**Cartilage-associated protein (Crtap) in Mus musculus**

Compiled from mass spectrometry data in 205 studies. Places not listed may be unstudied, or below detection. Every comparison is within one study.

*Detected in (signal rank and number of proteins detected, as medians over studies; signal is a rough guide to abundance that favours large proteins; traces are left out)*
• podocytes [#640 of 7400 (1 study)]
• tenocytes [#900 of 6200 (1 study)]
• lymph node fibroblastic reticular cells [#620 of 2800 (1 study)]
• calvarial osteoblasts [#860 of 4800 (1 study)]
• forepaw [#850 of 3500 (1 study)]
• pericytes [#1100 of 5000 (1 study)]
• periodontal ligament [#350 of 500 (1 study)]
• embryonic fibroblasts [#1200 of 5500 (23 studies, middle half 730 to 1800)]
• NIH-3T3 cells [#1100 of 4900 (3 studies, 1000 to 1500)]
• cardiac outflow tract [#1200 of 6200 (1 study)]
• cortical astrocytes [#1300 of 6500 (1 study)]
• NCU10K cells [#980 of 3600 (1 study)]
• GT1-7 cells [#1100 of 3700 (1 study)]
• pancreatic epithelial cells [#1300 of 5400 (1 study)]
• pulmonary artery smooth muscle cells [#840 of 2200 (1 study)]
• skin fibroblasts [#1300 of 5400 (1 study)]
• skin [#1300 of 5500 (2 studies, 930 to 1800)]
• lung fibroblasts [#1600 of 7100 (1 study)]
• cardiac endothelial cells [#910 of 2100 (1 study)]
• CLU177 cells [#1300 of 4100 (1 study)]
• fibroblasts [#1700 of 6400 (2 studies, 770 to 2700)]
• MEF cells [#1600 of 5100 (1 study)]
• Pfa1 embryonic fibroblasts [#1200 of 2800 (1 study)]
• cochlea [#900 of 1500 (1 study)]
• 3T3-L1 adipocytes [#1300 of 3000 (1 study)]
• gonadal white adipocytes [#2100 of 7600 (1 study)]
• tendon [#1300 of 3000 (2 studies, 170 to 2500)]
• Y1 cells [#1400 of 3400 (1 study)]
• C2C12 cells [#1900 of 6100 (2 studies, 1700 to 2200)]
• back skin [#1500 of 3600 (1 study)]
• liver sinusoidal endothelial cells [#2100 of 6500 (1 study)]
• paw skin [#2200 of 6900 (2 studies, 1900 to 2500)]
• bEnd.3 cells [#1900 of 5300 (2 studies, 1800 to 2000)]
• full-grown oocytes [#1700 of 4200 (1 study)]
• granulosa cells [#1500 of 3200 (1 study)]
• ovary [#2200 of 6900 (2 studies, 1700 to 2800)]
• primary myoblasts [#2000 of 5000 (2 studies, 1500 to 2500)]
• sciatic nerve [#2300 of 6700 (4 studies, 1100 to 4100)]
• thoracic aorta [#2600 of 7900 (1 study)]
• skeletal muscle [#2300 of 6500 (3 studies, 1200 to 4200)]
• C2C12 myotubes [#1800 of 3800 (3 studies, 1100 to 2500)]
• pancreatic ductal adenocarcinoma xenograft (Homo sapiens with Mus musculus) [#1600 of 2800 (1 study)]
• aorta [#2000 of 4600 (2 studies, 2000 to 2100)]
• ML-1 cells [#2600 of 7000 (1 study)]
• nucleus pulposus [#2000 of 4300 (1 study)]
• anterior presomitic mesoderm [#2700 of 7500 (1 study)]
• somites [#2800 of 7500 (1 study)]
• calvaria [#2200 of 4600 (1 study)]
• spinal cord stem cell cultures [#2900 of 7700 (1 study)]
• posterior presomitic mesoderm [#2800 of 7400 (1 study)]
• pluripotent stem cells [#2900 of 7000 (1 study)]
• hepatoma cells [#3200 of 8600 (1 study)]
• subcutaneous adipose tissue [#3300 of 8700 (1 study)]
• Th2 cells [#3000 of 7200 (1 study)]
• kidney glomerulus [#3300 of 8800 (1 study)]
• glomeruli [#3600 of 9700 (1 study)]
• visceral adipose tissue [#3400 of 8700 (1 study)]
• glomerulus [#2600 of 5100 (2 studies, 2400 to 2800)]
• Pfa1 cells [#2300 of 4100 (1 study)]
• embryo head [#3100 of 7400 (1 study)]
• neural stem cells [#2300 of 4000 (1 study)]
• testis [#3400 of 8400 (3 studies, 2600 to 5300)]
• head [#2800 of 5800 (1 study)]
• late 1-cell embryo [#2700 of 5200 (2 studies, 2600 to 2800)]
• embryonic stem cells [#2700 of 5200 (21 studies, middle half 2300 to 3200)]
• MII oocytes [#2800 of 5200 (2 studies, 2600 to 2900)]
• Neuro-2a cells [#3200 of 7200 (2 studies, 1800 to 4700)]
• spermatogonia [#3300 of 7300 (1 study)]
• mini-oocytes [#3100 of 6000 (1 study)]
• NSC-34 cells [#3100 of 6300 (1 study)]
• kidney tubules [#3300 of 6600 (1 study)]
• epididymal white adipose tissue [#3000 of 5500 (4 studies, 2100 to 3300)]
• lung [#3700 of 8400 (5 studies, 1800 to 5100)]
• N9 microglia [#3300 of 6300 (1 study)]
• pancreatic islets [#3800 of 8400 (3 studies, 3600 to 4800)]
• cultured microglia [#3500 of 7000 (1 study)]
• late 2-cell embryo [#3100 of 5200 (2 studies, 3000 to 3200)]
• gastruloids [#3000 of 5000 (1 study)]
• embryo [#3200 of 5400 (2 studies)]
• peritoneal mast cells [#3000 of 4700 (1 study)]
• gonadal adipose tissue [#3600 of 6400 (1 study)]
• MIN6 cells [#3300 of 5600 (2 studies, 1700 to 5000)]
• colon [#4200 of 8800 (3 studies, 3600 to 4800)]
• immortalized macrophages [#3100 of 4900 (1 study)]
• muscle stem cells [#3400 of 5800 (2 studies, 3000 to 3800)]
• E0771 cells [#3600 of 6000 (1 study)]
• lung tumor [#3500 of 5500 (1 study)]
• left atrium [#3400 of 5300 (2 studies, 3200 to 3600)]
• CGR8 cells [#3700 of 6000 (1 study)]
• liver [#3800 of 6400 (6 studies, 2000 to 6200)]
• subcutaneous white adipose tissue [#3700 of 6100 (3 studies, 2700 to 4100)]
• adipose tissue [#3900 of 6500 (1 study)]
• diaphragm [#3800 of 6100 (1 study)]
• Hepa 1-6 cells [#4300 of 7800 (1 study)]
• cardiomyocytes [#3600 of 5500 (1 study)]
• iKras PDAC cells [#3500 of 5100 (1 study)]
• B16-F10 cells [#4200 of 7400 (1 study)]
• B16 cells [#3800 of 5600 (1 study)]
• spleen [#4400 of 7500 (3 studies, 3100 to 5700)]
• cortical neurons [#4300 of 6900 (1 study)]
• CD8+ T cells [#4500 of 7700 (3 studies, 3200 to 4800)]
• neural progenitor cells [#4100 of 6300 (1 study)]
• neuroblastoma tumor [#4800 of 8200 (2 studies, 4300 to 5400)]
• bone marrow-derived macrophages [#4800 of 7800 (1 study)]
• BV-2 cells [#4300 of 6200 (3 studies, 3700 to 4300)]
• brown adipose tissue [#5000 of 7900 (1 study)]
• hippocampal neurons [#5000 of 7300 (2 studies, 4400 to 5500)]
• blood progenitor cells [#5400 of 8300 (1 study)]
• bone marrow [#5200 of 7600 (2 studies, 4200 to 6200)]

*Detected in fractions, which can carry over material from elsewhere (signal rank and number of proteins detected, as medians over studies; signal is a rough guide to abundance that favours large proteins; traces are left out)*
• hepatic stellate cells, membranes [#380 of 3900 (1 study)]
• Engelbreth-Holm-Swarm sarcoma, extracellular matrix [#260 of 1600 (1 study)]
• embryonic fibroblasts, membranes [#420 of 3700 (1 study)]
• primary myoblasts, cytoplasm [#740 of 3800 (1 study)]
• small intestinal epithelial cells, membranes [#960 of 6400 (1 study)]
• mesothelial cells, membranes [#930 of 6000 (1 study)]
• C2C12 cells, nucleus [#980 of 5800 (1 study)]
• GT1-7 cells, light organelle pellet [#990 of 3500 (1 study)]
• C2C12 cells, cytoplasm [#1500 of 6900 (1 study)]
• bone marrow, membranes [#2500 of 8900 (1 study)]

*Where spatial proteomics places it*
• endoplasmic reticulum and golgi apparatus (UniProt gives secreted and extracellular space) [E14TG2a cells]

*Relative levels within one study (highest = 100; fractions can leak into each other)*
• late 1-cell embryo 100, MII oocytes 80, late 2-cell embryo 62, 4-cell embryo 52, down to morula 32
• cultured microglia 100, BV-2 cells 68, microglia 2
• paw skin 100, sciatic nerve 42, dorsal root ganglion 24
• fractions of 4T1 cells: motile vesicles 100, blebbisomes 24, small extracellular vesicles 16, 2800 g pellet 13, down to large extracellular vesicles 7

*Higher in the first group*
• conditioned medium of lethally irradiated mouse 3T3-J2 fibroblast feeder cells; low-quality vs standard-quality feeder layer, medium at 6 h: 6.3-fold (n=3)
• conditioned medium of lethally irradiated mouse 3T3-J2 fibroblast feeder cells; low-quality vs standard-quality feeder layer, medium at 16 h: 2.4-fold (n=3)
• 3T3-L1 adipocytes differentiated in culture; Lactobacillus reuteri lysate vs untreated, day 8 of differentiation: 1.6-fold (n=4)
• adipocyte-derived extracellular vesicles from epididymal white adipose tissue of male C57BL/6J mice, isolated by ultracentrifugation; obese vs lean mice, ultracentrifugation-isolated AdEVs: 3.6-fold (n=4)
• whole aorta of Srf-floxed mice treated with tamoxifen; angiotensin II infusion vs no angiotensin II, in control mice: 1.6-fold (n=6)
• C2C12 mouse myoblast cells; Zbed6 knockout vs wild type: 1.7-fold
• primary CD4+ T cells from mice transduced with an empty vector; CD3/CD28 activation for 24 h vs non-stimulated, empty vector: 2.4-fold (n=4)
• primary CD4+ T cells from mice transduced with an empty vector; CD3/CD28 activation for 48 h vs non-stimulated, empty vector: 3.1-fold (n=4)
• CD8+ T cells from wild-type mice; CD3/CD28 stimulation for 48 h vs not stimulated, Foxk1 knockout: quantified only in KO 48 h (n=4)
• cochleae of male BALB/c mice vs cochleae of adult male BALB/c mice; neonatal vs normal-hearing adult: quantified only in Neonate (n=3)
• FFPE colon tissue of mice; DSS colitis vs untreated: quantified only in DSS (n=3)
• mouse embryonic fibroblasts and early iPSC colonies during reprogramming with Yamanaka factors; CYLD-deficient vs wild-type, day 3 of reprogramming: 2.1-fold (n=3)
• 46C mouse embryonic stem cells; 2i + LIF medium vs serum + LIF medium: 1.6-fold (n=2)
• immortalized bone-marrow-derived macrophages from mice; extracellular Kdo2-lipid A (1 ng/mL, 24 h) vs untreated: 1.6-fold (n=3)
• immortalized bone-marrow-derived macrophages from mice; transfected Kdo2-lipid A (1 ng/mL, 24 h) vs untreated: 1.6-fold (n=3)
• immortalized bone-marrow-derived macrophages from mice; Pam3CSK4 priming then transfected Kdo2-lipid A vs untreated: 3.2-fold (n=3)
• immortalized bone-marrow-derived macrophages from mice; Pam3CSK4 priming then transfected lipid IVa vs untreated: 2.2-fold (n=3)
• mitochondria isolated from liver of adult C3H/HeJ mice; DEN-induced tumor vs saline-treated liver: 5.7-fold (n=8)
• mitochondria isolated from liver of adult C3H/HeJ mice; DEN-induced tumor vs nontumor tissue of DEN-treated mice: 5.5-fold (n=9)
• liver of mice; CDAHFD vs regular chow: 2.2-fold (n=6)
• liver of male C57BL/6 mice; CCl4 vs olive oil control: 3.8-fold (n=3)
• cytoplasmic fraction of livers from 3-month-old C57BL/6 mice; hepatocyte-specific Atg7 knockout vs control: 7.1-fold
• lung tissue of mice; bleomycin-induced fibrosis at day 28 vs healthy day 0: 1.9-fold (n=4)
• lung tissue of mice; bleomycin vs saline, in Vcan heterozygous mice: 9.8-fold (n=3)
• lung of adult C57BL/6J mice; bleomycin (21 days) vs PBS, in wild type: 2-fold (n=3)
• oocytes isolated from mouse ovaries; postnatal day 15 vs day 10: 2.1-fold (n=6)
• preosteoclasts derived from mouse bone marrow cells cultured with M-CSF; RANKL vs no RANKL, both with M-CSF and arginine: quantified only in RANKL + Arg (n=4)
• sciatic nerve of 4-week-old male mice; spared nerve injury vs sham surgery, 14 days after: 1.5-fold (n=6)
• superior mesenteric artery of 14-week-old mice; smooth muscle-specific LRP1 knockout vs wild type: quantified only in LRP1 knockout (n=4)
• laser-capture microdissected tail tendon bundles of C57BL/6 mouse embryos; embryonic day 13.5 vs embryonic day 12.5: 7.2-fold (n=3)
• laser-capture microdissected tail tendon bundles of C57BL/6 mouse embryos; embryonic day 14.5 vs embryonic day 12.5: 11-fold (n=3)
• testis of six-week-old male C57 mice; NHWD870 (4 mg/kg, 3 weeks) vs untreated: 1.5-fold (n=3)
• visceral white adipose tissue of adult male C57BL/6 mice; high-fat diet vs control diet: 1.7-fold (n=6)
• visceral white adipose tissue of adult male C57BL/6 mice; high-fat diet in low responders vs control diet: 1.9-fold (n=6)

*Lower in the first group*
• secreted proteins in concentrated culture supernatant of mouse 9091 pancreatic cancer cells; trametinib plus nintedanib (3 days) vs untreated: 2.3-fold (n=3)
• cultured dorsal root ganglion explants of adult wild-type mice; oxaliplatin (50 uM, 48 h) vs vehicle: 1.7-fold (n=4)
• cultured dorsal root ganglion explants of adult wild-type mice; oxaliplatin (25 uM, 48 h) vs vehicle: 2-fold (n=4)
• mouse embryonic fibroblasts and early iPSC colonies during reprogramming with Yamanaka factors; day 3 vs day 0 of reprogramming, wild-type: 2-fold (n=3)
• mouse embryonic stem cells (E14TG2a) differentiated towards epiblast-like cells; 48 h of epiblast-like cell induction vs untreated: 2.4-fold (n=4)
• mouse embryonic stem cells (E14TG2a) differentiated towards epiblast-like cells; 72 h of epiblast-like cell induction vs untreated: 4.5-fold (n=4)
• mouse E14Tg2a embryonic stem cells; epiblast-like stem cells (72 h) vs 2iL ground state: 1.8-fold (n=3)
• mouse E14Tg2a embryonic stem cells; CHIR99021 only (PD0325901 withdrawn) for 3 days vs 2iL: 1.6-fold (n=3)
• female 1.8 XX mouse embryonic stem cells; XO vs XX wild type: 1.5-fold (n=6)
• epiblast-like cells differentiated for 48 h from mouse J1 embryonic stem cells vs naive mouse J1 embryonic stem cells cultured in 2i/LIF; epiblast-like cells (48 h differentiation) vs naive embryonic stem cells, both wild type: 2.1-fold (n=3)
• kidney of C57BL/6J mice; 4 weeks vs 1 week of age: 3.1-fold (n=10)
• liver of male C57BL/6 mice; NPLC0393 vs no NPLC0393, both with CCl4: 2.5-fold (n=3)
• liver of C57BL/6J mice; 4 weeks vs 1 week of age: 3-fold (n=10)
• lung of adult C57BL/6J mice; Adh5 knockout vs wild type, both bleomycin-treated: 1.4-fold (n=3)
• quiescent primary lung fibroblasts from mice, grown to confluence in culture; 450 mOsm/l medium vs 350 mOsm/l control, both at 37 °C: 1.4-fold (n=2)
• allograft tumors of mouse melanoma cells grown in C57BL/6 mice; Ndufs4 knockout vs non-targeting control: 1.3-fold (n=4)
• oocyte-like cells (mini-oocytes) induced in culture from mouse embryonic stem cells vs fully grown oocytes collected from ovaries of mice; 4F mini-oocytes (day 21) vs in vivo fully grown oocytes: 2.8-fold (n=3)
• oocyte-like cells (mini-oocytes) induced in culture from mouse embryonic stem cells vs fully grown oocytes collected from ovaries of mice; 8F mini-oocytes (day 21) vs in vivo fully grown oocytes: 1.9-fold (n=3)
• conditioned medium of cultured pancreatic cancer cells derived from KPCP mouse tumors; BB94 vs DMSO: 2-fold (n=3)
• paw skin (dermis and epidermis) of C57BL/6J mice; 14-week-old vs 4-week-old females: 3-fold (n=4)
• sciatic nerve of C57BL/6J mice; 14-week-old vs 4-week-old females: 3.2-fold (n=3)
• back skin of mice; old vs young: 1.5-fold (n=4)
• sorted male germ cells from mouse testis; early pachytene vs zygotene spermatocytes: 1.5-fold (n=3)
• spleen of C57BL/6J mice; 4 weeks vs 1 week of age: 2-fold (n=10)

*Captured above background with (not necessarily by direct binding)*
• anti-FLAG pull-downs from Atg7 knockout mouse embryonic fibroblasts; ATG7(2) pull-down vs empty vector pull-down: 3.9-fold (n=3)

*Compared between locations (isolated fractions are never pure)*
• extracellular vesicles from mouse 4T1 breast cancer cells; MoVes vs small EVs: 6.7-fold higher (n=3)
• extracellular vesicles from mouse 4T1 breast cancer cells; MoVes vs large EVs: 11-fold higher (n=3)
• Mus musculus; brain capillary fraction vs whole brain lysate: 2.9-fold higher (n=4)
• FACS-sorted cells from mouse embryonic stem cell-derived gastruloids; RFP-positive vs reporter-negative cells: 1.6-fold higher (n=3)
• Mus musculus nuclear extract; kidney vs liver, ZT4: 3.7-fold higher (n=3)
• Mus musculus nuclear extract; lung vs liver, ZT7: 5.7-fold higher (n=3)